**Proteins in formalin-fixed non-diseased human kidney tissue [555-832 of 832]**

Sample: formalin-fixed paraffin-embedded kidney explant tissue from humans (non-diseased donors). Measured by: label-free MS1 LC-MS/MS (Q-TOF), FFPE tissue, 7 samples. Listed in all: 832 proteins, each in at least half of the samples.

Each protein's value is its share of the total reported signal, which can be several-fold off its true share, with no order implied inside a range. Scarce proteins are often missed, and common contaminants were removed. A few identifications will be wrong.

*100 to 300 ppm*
* ABHD10 (Palmitoyl-protein thioesterase ABHD10, mitochondrial)
* AGXT2 (Alanine--glyoxylate aminotransferase 2, mitochondrial)
* AKR1C3 (Aldo-keto reductase family 1 member C3)
* ALDH1L2 (Mitochondrial 10-formyltetrahydrofolate dehydrogenase)
* ANXA11 (Annexin A11)
* APOD (Apolipoprotein D)
* APOH (Beta-2-glycoprotein 1)
* AQP1 (Aquaporin-1)
* ARPC5 (Actin-related protein 2/3 complex subunit 5)
* ATP5IF1 (ATPase inhibitor, mitochondrial)
* ATP6V1H (V-type proton ATPase subunit H)
* BPNT1 (3'(2'),5'-bisphosphate nucleotidase 1)
* C5 (Complement C5)
* CAP1 (Adenylyl cyclase-associated protein 1)
* CAPNS1 (Calpain small subunit 1)
* CAPZA2 (F-actin-capping protein subunit alpha-2)
* CCT3 (T-complex protein 1 subunit gamma)
* CCT6A (T-complex protein 1 subunit zeta)
* CCT8 (T-complex protein 1 subunit theta)
* CHCHD3 (MICOS complex subunit MIC19)
* COL14A1 (Collagen alpha-1(XIV) chain)
* CORO1A (Coronin-1A)
* CYB5R1 (NADH-cytochrome b5 reductase 1)
* DAO (D-amino-acid oxidase)
* DBT (Lipoamide acyltransferase component of branched-chain alpha-keto acid dehydrogenase complex, mitochondrial)
* DCN (Decorin)
* DDX17 (Probable ATP-dependent RNA helicase DDX17)
* DDX39A (ATP-dependent RNA helicase DDX39A)
* DNPEP (Aspartyl aminopeptidase)
* DSTN (Destrin)
* ECHDC2 (Enoyl-CoA hydratase domain-containing protein 2, mitochondrial)
* ECI2 (Enoyl-CoA delta isomerase 2)
* EHD2 (EH domain-containing protein 2)
* ENPEP (Glutamyl aminopeptidase)
* EPHX2 (Bifunctional epoxide hydrolase 2)
* F13A1 (Coagulation factor XIII A chain)
* F9 (Coagulation factor IX)
* FAU (Ubiquitin-like FUBI-ribosomal protein eS30 fusion protein)
* FSCN1 (Fascin)
* GC (Vitamin D-binding protein)
* GDA (Guanine deaminase)
* GLYATL1 (Glycine N-acyltransferase-like protein 1)
* GSTT1 (Glutathione S-transferase theta-1)
* HINT2 (Adenosine 5'-monophosphoramidase HINT2)
* HMGN2 (Non-histone chromosomal protein HMG-17)
* HNRNPD (Heterogeneous nuclear ribonucleoprotein D0)
* HNRNPH1 (Heterogeneous nuclear ribonucleoprotein H)
* HNRNPL (Heterogeneous nuclear ribonucleoprotein L)
* HPD (4-hydroxyphenylpyruvate dioxygenase)
* HSD17B4 (Peroxisomal multifunctional enzyme type 2)
* HSP90AA5P (Putative heat shock protein HSP 90-alpha A5)
* ILK (Scaffold protein ILK)
* KNG1 (Kininogen-1)
* LGALS3 (Galectin-3)
* LONP1 (Lon protease homolog, mitochondrial)
* LTA4H (Leukotriene A-4 hydrolase)
* LYPLA2 (Acyl-protein thioesterase 2)
* MACROH2A1 (Core histone macro-H2A.1)
* MGST3 (Glutathione S-transferase 3, mitochondrial)
* MSRA (Mitochondrial peptide methionine sulfoxide reductase)
* MYO1C (Unconventional myosin-Ic)
* NDUFA2 (NADH dehydrogenase [ubiquinone] 1 alpha subcomplex subunit 2)
* NDUFA4 (Cytochrome c oxidase subunit NDUFA4)
* NDUFA5 (NADH dehydrogenase [ubiquinone] 1 alpha subcomplex subunit 5)
* NDUFS3 (NADH dehydrogenase [ubiquinone] iron-sulfur protein 3, mitochondrial)
* NIT2 (Omega-amidase NIT2)
* OGDHL (2-oxoglutarate dehydrogenase-like, mitochondrial)
* PCBP2 (Poly(rC)-binding protein 2)
* PGM1 (Phosphoglucomutase-1)
* PHGDH (D-3-phosphoglycerate dehydrogenase)
* PIGR (Polymeric immunoglobulin receptor)
* PIPOX (Peroxisomal sarcosine oxidase)
* PLG (Plasminogen)
* PLS1 (Plastin-1)
* PRODH2 (Hydroxyproline dehydrogenase)
* PSMA3 (Proteasome subunit alpha type-3)
* PSMA6 (Proteasome subunit alpha type-6)
* PYGB (Glycogen phosphorylase, brain form)
* RAB1A (Ras-related protein Rab-1A)
* RAN (GTP-binding nuclear protein Ran)
* RNH1 (Ribonuclease inhibitor)
* RPL13A (Large ribosomal subunit protein uL13)
* RPL18A (Large ribosomal subunit protein eL20)
* RPL19 (Large ribosomal subunit protein eL19)
* RPL24 (Large ribosomal subunit protein eL24)
* RPL28 (Large ribosomal subunit protein eL28)
* RPL32 (Large ribosomal subunit protein eL32)
* RPL35 (Large ribosomal subunit protein uL29)
* RPL5 (Large ribosomal subunit protein uL18)
* RPS11 (Small ribosomal subunit protein uS17)
* RPS12 (Small ribosomal subunit protein eS12)
* RPS13 (Small ribosomal subunit protein uS15)
* RPS14 (Small ribosomal subunit protein uS11)
* RPS19 (Small ribosomal subunit protein eS19)
* RPS26P11 (Putative ribosomal protein eS26-like)
* RPS5 (Small ribosomal subunit protein uS7)
* RPS8 (Small ribosomal subunit protein eS8)
* S100A9 (Protein S100-A9)
* SEC22B (Vesicle-trafficking protein SEC22b)
* SERPINH1 (Serpin H1)
* SNRPB (Small nuclear ribonucleoprotein-associated proteins B and B')
* SNX2 (Sorting nexin-2)
* SOD3 (Extracellular superoxide dismutase [Cu-Zn])
* SRSF4 (Serine/arginine-rich splicing factor 4)
* SUB1 (Activated RNA polymerase II transcriptional coactivator p15)
* TCP1 (T-complex protein 1 subunit alpha)
* TGFBI (Transforming growth factor-beta-induced protein ig-h3)
* TPM3 (Tropomyosin alpha-3 chain)
* TTN (Titin)
* TUBA4A (Tubulin alpha-4A chain)
* UQCRH (Cytochrome b-c1 complex subunit 6, mitochondrial)
* VCAN (Versican core protein)
* VDAC2 (Non-selective voltage-gated ion channel VDAC2)

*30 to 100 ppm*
* A6NL28 (Putative tropomyosin alpha-3 chain-like protein)
* ACSS3 (Acyl-CoA synthetase short-chain family member 3, mitochondrial)
* AGT (Angiotensinogen)
* AK1 (Adenylate kinase isoenzyme 1)
* ALDH3A2 (Aldehyde dehydrogenase family 3 member A2)
* ANK3 (Ankyrin-3)
* AP2A2 (AP-2 complex subunit alpha-2)
* AP2S1 (AP-2 complex subunit sigma)
* APEH (Acylamino-acid-releasing enzyme)
* APOA4 (Apolipoprotein A-IV)
* ARF4 (ADP-ribosylation factor 4)
* ARHGDIA (Rho GDP-dissociation inhibitor 1)
* ARHGDIB (Rho GDP-dissociation inhibitor 2)
* ARL6IP5 (PRA1 family protein 3)
* ARPC1B (Actin-related protein 2/3 complex subunit 1B)
* ARPC2 (Actin-related protein 2/3 complex subunit 2)
* ARPC3 (Actin-related protein 2/3 complex subunit 3)
* ASAH1 (Acid ceramidase)
* ATIC (Bifunctional purine biosynthesis protein ATIC)
* AUH (Methylglutaconyl-CoA hydratase, mitochondrial)
* AZGP1 (Zinc-alpha-2-glycoprotein)
* BANF1 (Barrier-to-autointegration factor)
* C8B (Complement component C8 beta chain)
* CAPG (Macrophage-capping protein)
* CAVIN1 (Caveolae-associated protein 1)
* CDC42 (Cell division control protein 42 homolog)
* CDC5L (Cell division cycle 5-like protein)
* CFB (Complement factor B)
* CFH (Complement factor H)
* CLTA (Clathrin light chain A)
* CMPK1 (UMP-CMP kinase)
* CNP (2',3'-cyclic-nucleotide 3'-phosphodiesterase)
* COPA (Coatomer subunit alpha)
* CRYAA (Alpha-crystallin A chain)
* CRYM (Ketimine reductase mu-crystallin)
* CSRP1 (Cysteine and glycine-rich protein 1)
* CTNNB1 (Catenin beta-1)
* CTNND1 (Catenin delta-1)
* CTSC (Dipeptidyl peptidase 1)
* CTSG (Cathepsin G)
* CTSZ (Cathepsin Z)
* CYP4A11 (Cytochrome P450 4A11)
* DAB2 (Disabled homolog 2)
* DDB1 (DNA damage-binding protein 1)
* DHX9 (ATP-dependent RNA helicase A)
* DOP1A (Protein DOP1A)
* DPP7 (Dipeptidyl peptidase 2)
* EEF1D (Elongation factor 1-delta)
* EHD1 (EH domain-containing protein 1)
* FECH (Ferrochelatase, mitochondrial)
* FERMT2 (Fermitin family homolog 2)
* FLNB (Filamin-B)
* FN3K (Fructosamine-3-kinase)
* GAA (Lysosomal alpha-glucosidase)
* GBE1 (1,4-alpha-glucan-branching enzyme)
* GCDH (Glutaryl-CoA dehydrogenase, mitochondrial)
* GGH (Gamma-glutamyl hydrolase)
* GM2A (Ganglioside GM2 activator)
* GPT (Alanine aminotransferase 1)
* GPX1 (Glutathione peroxidase 1)
* GSTZ1 (Maleylacetoacetate isomerase)
* HAGH (Hydroxyacylglutathione hydrolase, mitochondrial)
* HAO2 (2-Hydroxyacid oxidase 2)
* HEBP1 (Heme-binding protein 1)
* HGD (Homogentisate 1,2-dioxygenase)
* HLA-A (HLA class I histocompatibility antigen, A alpha chain)
* HNRNPH3 (Heterogeneous nuclear ribonucleoprotein H3)
* HP1BP3 (Heterochromatin protein 1-binding protein 3)
* HRG (Histidine-rich glycoprotein)
* IGHG3 (Immunoglobulin heavy constant gamma 3)
* IGKV2D-40 (Immunoglobulin kappa variable 2D-40)
* ILF2 (Interleukin enhancer-binding factor 2)
* ITGB1 (Integrin beta-1)
* ITIH4 (Inter-alpha-trypsin inhibitor heavy chain H4)
* JCHAIN (Immunoglobulin J chain)
* JUP (Junction plakoglobin)
* KHDRBS1 (KH domain-containing, RNA-binding, signal transduction-associated protein 1)
* LAMB1 (Laminin subunit beta-1)
* LASP1 (LIM and SH3 domain protein 1)
* LDHD (Probable D-lactate dehydrogenase, mitochondrial)
* LGALS3BP (Galectin-3-binding protein)
* MCCC1 (Methylcrotonoyl-CoA carboxylase subunit alpha, mitochondrial)
* MESD (LRP chaperone MESD)
* MFGE8 (Lactadherin)
* MMUT (Methylmalonyl-CoA mutase, mitochondrial)
* MPC2 (Mitochondrial pyruvate carrier 2)
* MYH6 (Myosin-6)
* MYH7 (Myosin-7)
* NAGK (N-acetyl-D-glucosamine kinase)
* NCL (Nucleolin)
* NDUFA12 (NADH dehydrogenase [ubiquinone] 1 alpha subcomplex subunit 12)
* NDUFB4 (NADH dehydrogenase [ubiquinone] 1 beta subcomplex subunit 4)
* NIT1 (Deaminated glutathione amidase)
* NPC2 (NPC intracellular cholesterol transporter 2)
* NUCKS1 (Nuclear ubiquitous casein and cyclin-dependent kinase substrate 1)
* OGN (Mimecan)
* P0C7M2 (Putative heterogeneous nuclear ribonucleoprotein A1-like 3)
* PCBD1 (Pterin-4-alpha-carbinolamine dehydratase)
* PDCD6 (Programmed cell death protein 6)
* PDLIM5 (PDZ and LIM domain protein 5)
* PGD (6-phosphogluconate dehydrogenase, decarboxylating)
* PKLR (Pyruvate kinase PKLR)
* PLS3 (Plastin-3)
* PPA1 (Inorganic pyrophosphatase)
* PPP1CA (Serine/threonine-protein phosphatase PP1-alpha catalytic subunit)
* PPP2R1A (Serine/threonine-protein phosphatase 2A 65 kDa regulatory subunit A alpha isoform)
* PRCP (Lysosomal Pro-X carboxypeptidase)
* PRKDC (DNA-dependent protein kinase catalytic subunit)
* PRPS1 (Ribose-phosphate pyrophosphokinase 1)
* RAB7A (Ras-related protein Rab-7a)
* RALA (Ras-related protein Ral-A)
* RALY (RNA-binding protein Raly)
* RBMX (RNA-binding motif protein, X chromosome)
* RBP5 (Retinol-binding protein 5)
* RPL10A (Large ribosomal subunit protein uL1)
* RPL17 (Large ribosomal subunit protein uL22)
* RPL22 (Large ribosomal subunit protein eL22)
* RPL23A (Large ribosomal subunit protein uL23)
* RPL27 (Large ribosomal subunit protein eL27)
* RPLP0 (Large ribosomal subunit protein uL10)
* RPLP0P6 (Putative ribosomal protein uL10-like)
* RPLP2 (Large ribosomal subunit protein P2)
* RPS15A (Small ribosomal subunit protein uS8)
* RPS17 (Small ribosomal subunit protein eS17)
* RPS3 (Small ribosomal subunit protein uS3)
* RPS3A (Small ribosomal subunit protein eS1)
* RPS6 (Small ribosomal subunit protein eS6)
* RSU1 (Ras suppressor protein 1)
* S100A8 (Protein S100-A8)
* SAMHD1 (Deoxynucleoside triphosphate triphosphohydrolase SAMHD1)
* SARS1 (Serine--tRNA ligase, cytoplasmic)
* SDHC (Succinate dehydrogenase cytochrome b560 subunit, mitochondrial)
* SEPTIN9 (Septin-9)
* SET (Protein SET)
* SH3BGRL3 (SH3 domain-binding glutamic acid-rich-like protein 3)
* SLC12A1 (Solute carrier family 12 member 1)
* SLC25A10 (Mitochondrial dicarboxylate carrier)
* SLC25A11 (Mitochondrial 2-oxoglutarate/malate carrier protein)
* SLC25A12 (Electrogenic aspartate/glutamate antiporter SLC25A12, mitochondrial)
* SNX3 (Sorting nexin-3)
* SRSF2 (Serine/arginine-rich splicing factor 2)
* SRSF3 (Serine/arginine-rich splicing factor 3)
* SUMO2 (Small ubiquitin-related modifier 2)
* TASOR2 (Protein TASOR 2)
* TDRD6 (Tudor domain-containing protein 6)
* TINAG (Tubulointerstitial nephritis antigen)
* TMED10 (Transmembrane emp24 domain-containing protein 10)
* TNS1 (Tensin-1)
* TPSAB1 (Tryptase alpha/beta-1)
* TTC38 (Tetratricopeptide repeat protein 38)
* TXNDC5 (Thioredoxin domain-containing protein 5)
* UGDH (UDP-glucose 6-dehydrogenase)
* UGP2 (UTP--glucose-1-phosphate uridylyltransferase)
* USP7 (Ubiquitin carboxyl-terminal hydrolase 7)
* VARS1 (Valine--tRNA ligase)
* VPS29 (Vacuolar protein sorting-associated protein 29)
* YWHAQ (14-3-3 protein theta)

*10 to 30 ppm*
* DDOST (Dolichyl-diphosphooligosaccharide--protein glycosyltransferase 48 kDa subunit)
* FARP1 (FERM, ARHGEF and pleckstrin domain-containing protein 1)
* FDXR (NADPH:adrenodoxin oxidoreductase, mitochondrial)
* HSPB6 (Heat shock protein beta-6)
* LTF (Lactotransferrin)
* MMP7 (Matrilysin)
* TRIM28 (Transcription intermediary factor 1-beta)

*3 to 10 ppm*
* GPS1 (COP9 signalosome complex subunit 1)